== General vesicular transport factor p115 (I79_020190), Cricetulus griseus ==

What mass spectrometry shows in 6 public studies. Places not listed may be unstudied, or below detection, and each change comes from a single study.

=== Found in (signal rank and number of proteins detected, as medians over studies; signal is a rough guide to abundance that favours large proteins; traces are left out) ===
- CHO-K1 cells: rank 500 of 3000 (5 studies, 320 to 1300)
- CHO-K1GS cells: rank 930 of 4700 (1 study)

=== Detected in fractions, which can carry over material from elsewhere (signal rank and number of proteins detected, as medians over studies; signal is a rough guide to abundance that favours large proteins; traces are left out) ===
- CHO cells, subcellular fractions pooled: rank 890 of 4600 (1 study)

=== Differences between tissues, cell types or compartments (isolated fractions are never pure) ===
- Cricetulus griseus CHO-K1 cells | small extracellular vesicles vs soluble host cell protein, late death phase | quantified only in EV late death (n=2)